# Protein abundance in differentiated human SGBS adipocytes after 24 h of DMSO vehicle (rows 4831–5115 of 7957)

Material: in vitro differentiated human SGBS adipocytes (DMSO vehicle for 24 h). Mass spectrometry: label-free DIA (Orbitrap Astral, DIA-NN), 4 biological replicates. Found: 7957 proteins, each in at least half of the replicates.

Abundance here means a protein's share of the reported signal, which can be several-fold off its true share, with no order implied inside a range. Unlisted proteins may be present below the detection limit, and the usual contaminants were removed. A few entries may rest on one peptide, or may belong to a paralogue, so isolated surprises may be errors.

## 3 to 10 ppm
ABCC3 [O15438]; ABHD6 [Q9BV23]; ABLIM3 [O94929]; ACSS3 [Q9H6R3]; ADCK1 [Q86TW2]; ADGRA2 [Q96PE1]; ADI1 [Q9BV57]; ADSS1 [Q8N142]; AHCTF1 [Q8WYP5]; AKAP9 [Q99996]; AKR1B10 [O60218]; ALG10 [Q5BKT4]; ALKBH3 [Q96Q83]; AMN1 [Q8IY45]; ANAPC4 [Q9UJX5].
ANAPC5 [Q9UJX4]; ANGPTL2 [Q9UKU9]; ANKRD13A [Q8IZ07]; AP1S2 [P56377]; APBB2 [Q92870]; APH1B [Q8WW43]; APOD [P05090]; ARFIP2 [P53365]; ARL6IP4 [Q66PJ3]; ATF1 [P18846]; ATP23 [Q9Y6H3]; ATP9B [O43861]; AVL9 [Q8NBF6]; B3GALT6 [Q96L58]; B3GAT3 [O94766].
B4GALT1 [P15291]; B4GALT7 [Q9UBV7]; BABAM1 [Q9NWV8]; BAD [Q92934]; BGN [P21810]; BLOC1S2 [Q6QNY1]; BLTP3A [Q6BDS2]; BORCS6 [Q96GS4]; BRAF [P15056]; CA2 [P00918]; CCDC90B [Q9GZT6]; CCPG1 [Q9ULG6]; CDC42BPA [Q5VT25]; CDKN2AIP [Q9NXV6]; CEMIP [Q8WUJ3].
CHCHD7 [Q9BUK0]; CHD2 [O14647]; CHPT1 [Q8WUD6]; CHRDL1 [Q9BU40]; CLDND1 [Q9NY35]; CMC2 [Q9NRP2]; CMTM6 [Q9NX76]; CNOT2 [Q9NZN8]; COG1 [Q8WTW3]; COL18A1 [P39060]; COQ8B [Q96D53]; COX11 [Q9Y6N1]; COX17 [Q14061]; CPSF3 [Q9UKF6]; CSNK1D [P48730].
CSTF2T [Q9H0L4]; CYTH2 [Q99418]; DCLK1 [O15075]; DCPS [Q96C86]; DCUN1D5 [Q9BTE7]; DDAH2 [O95865]; DDX18 [Q9NVP1]; DDX52 [Q9Y2R4]; DDX54 [Q8TDD1]; DENND4A [Q7Z401]; DENND6A [Q8IWF6]; DFFA [O00273]; DHPS [P49366]; DHX37 [Q8IY37]; DIMT1 [Q9UNQ2].
DKK1 [O94907]; DLG5 [Q8TDM6]; DMXL2 [Q8TDJ6]; DNM3 [Q9UQ16]; DPP8 [Q6V1X1]; DPY19L3 [Q6ZPD9]; DPYSL4 [O14531]; DRAP1 [Q14919]; DTX3L [Q8TDB6]; DYNC2H1 [Q8NCM8]; EIF2D [P41214]; EMC9 [Q9Y3B6]; ENO2 [P09104]; EPN2 [O95208]; EXOC6 [Q8TAG9].
EXOSC4 [Q9NPD3]; EXOSC6 [Q5RKV6]; EXOSC7 [Q15024]; FAM120C [Q9NX05]; FAR1 [Q8WVX9]; FBXL12 [Q9NXK8]; FBXW9 [Q5XUX1]; FCSK [Q8N0W3]; FER [P16591]; FLVCR1 [Q9Y5Y0]; FMNL3 [Q8IVF7]; FNDC3A [Q9Y2H6]; FPGT [O14772]; FRMD4A [Q9P2Q2]; FUT11 [Q495W5].
GALNT7 [Q86SF2]; GAREM1 [Q9H706]; GFER [P55789]; GHDC [Q8N2G8]; GMEB2 [Q9UKD1]; GNB1L [Q9BYB4]; GOLPH3L [Q9H4A5]; GOLT1B [Q9Y3E0]; GPX1 [P07203]; GTF2B [Q00403]; GTF2F1 [P35269]; GTF2H2 [Q13888]; HACE1 [Q8IYU2]; HCAR2 [Q8TDS4]; HDAC1 [Q13547].
HELZ [P42694]; HGSNAT [Q68CP4]; HPF1 [Q9NWY4]; HS2ST1 [Q7LGA3]; IBTK [Q9P2D0]; IFITM3 [Q01628]; IFRD2 [Q12894]; IFT122 [Q9HBG6]; IFT140 [Q96RY7]; IFT25 [Q9Y547]; ILKAP [Q9H0C8]; INTS10 [Q9NVR2]; IPO8 [O15397]; IRS1 [P35568]; ITSN2 [Q9NZM3].
KATNAL1 [Q9BW62]; KCTD20 [Q7Z5Y7]; KLHL22 [Q53GT1]; KRR1 [Q13601]; KTI12 [Q96EK9]; LACC1 [Q8IV20]; LEO1 [Q8WVC0]; LIMD1 [Q9UGP4]; MAGI1 [Q96QZ7]; MAPDA [Q6DHV7]; MAPRE2 [Q15555]; MARK3 [P27448]; MB21D2 [Q8IYB1]; MCOLN1 [Q9GZU1]; METTL15 [A6NJ78].
MFAP4 [P55083]; MFSD5 [Q6N075]; MGRN1 [O60291]; MID1IP1 [Q9NPA3]; MLH1 [P40692]; MMD [Q15546]; MOB3A [Q96BX8]; MORC3 [Q14149]; MRM2 [Q9UI43]; MRS2 [Q9HD23]; MTA3 [Q9BTC8]; MTHFR [P42898]; MTNAP1 [Q9BSJ5]; MTREX [P42285]; MTRR [Q9UBK8].
MYO9A [B2RTY4]; MYORG [Q6NSJ0]; MZT2B [Q6NZ67]; NADK [O95544]; NAT14 [Q8WUY8]; NCOA4 [Q13772]; NELFCD [Q8IXH7]; NKIRAS2 [Q9NYR9]; NOA1 [Q8NC60]; NR3C1 [P04150]; NUP88 [Q99567]; OTUD6B [Q8N6M0]; OXNAD1 [Q96HP4]; PAK1IP1 [Q9NWT1]; PCDHGC3 [Q9UN70].
PCMTD1 [Q96MG8]; PDZD2 [O15018]; PFKFB2 [O60825]; PGAM2 [P15259]; PGK2 [P07205]; PGM2L1 [Q6PCE3]; PGS1 [Q32NB8]; PHF3 [Q92576]; PIGO [Q8TEQ8]; PIGQ [Q9BRB3]; PIH1D1 [Q9NWS0]; PIK3CB [P42338]; PIP5K1A [Q99755]; PLEKHA5 [Q9HAU0]; PLEKHF1 [Q96S99].
PLRG1 [O43660]; PLXNA2 [O75051]; POLR2C [P19387]; POLR2H [P52434]; POLR3B [Q9NW08]; POLRMT [O00411]; PPP1R10 [Q96QC0]; PPP1R3B [Q86XI6]; PRG4 [Q92954]; PRORP [O15091]; PRR5 [P85299]; PRRC2B [Q5JSZ5]; PRXL2B [Q8TBF2]; PSIP1 [O75475]; PSMG2 [Q969U7].
QTRT2 [Q9H974]; RABEPK [Q7Z6M1]; RABGAP1L [Q5R372]; RAPGEF2 [Q9Y4G8]; RASA2 [Q15283]; RBM28 [Q9NW13]; RBPMS [Q93062]; RCCD1 [A6NED2]; REEP4 [Q9H6H4]; RFC1 [P35251]; RGN [Q15493]; RIOK3 [O14730]; RPUSD4 [Q96CM3]; RSPRY1 [Q96DX4]; RXRB [P28702].
SAMD4B [Q5PRF9]; SARAF [Q96BY9]; SCAPER [Q9BY12]; SCUBE3 [Q8IX30]; SDE2 [Q6IQ49]; SELENOI [Q9C0D9]; SEPTIN3 [Q9UH03]; SGCG [Q13326]; SH3BGRL [O75368]; SH3BP2 [P78314]; SIK2 [Q9H0K1]; SLC25A26 [Q70HW3]; SLC25A43 [Q8WUT9]; SLC30A6 [Q6NXT4]; SLC35B4 [Q969S0].
SLC35C1 [Q96A29]; SLC37A4 [O43826]; SLIT3 [O75094]; SMARCD2 [Q92925]; SMCR8 [Q8TEV9]; SMIM13 [P0DJ93]; SNRNP27 [Q8WVK2]; SRPK1 [Q96SB4]; STK11IP [Q8N1F8]; TAPBPL [Q9BX59]; TBC1D22A [Q8WUA7]; TBCEL [Q5QJ74]; TLCD1 [Q96CP7]; TMEM129 [A0AVI4]; TMEM161A [Q9NX61].
TMEM167B [Q9NRX6]; TMEM168 [Q9H0V1]; TMEM181 [Q9P2C4]; TMEM19 [Q96HH6]; TMEM214 [Q6NUQ4]; TMEM9B [Q9NQ34]; TPBG [Q13641]; TRABD [Q9H4I3]; TRAPPC9 [Q96Q05]; TSPY8/TSPY9/TSPY3/… [P0CW00]; TTC17 [Q96AE7]; TTI1 [O43156]; TUSC3 [Q13454]; TVP23B [Q9NYZ1]; TYW1 [Q9NV66].
UBE2G1 [P62253]; UCHL3 [P15374]; UQCR11 [O14957]; URGCP [Q8TCY9]; USP39 [Q53GS9]; WASHC3 [Q9Y3C0]; WDR33 [Q9C0J8]; WDR48 [Q8TAF3]; WIPI1 [Q5MNZ9]; XIAP [P98170]; YIPF2 [Q9BWQ6]; YPEL5 [P62699]; YTHDC1 [Q96MU7]; ZDHHC3 [Q9NYG2]; ZMYND8 [Q9ULU4].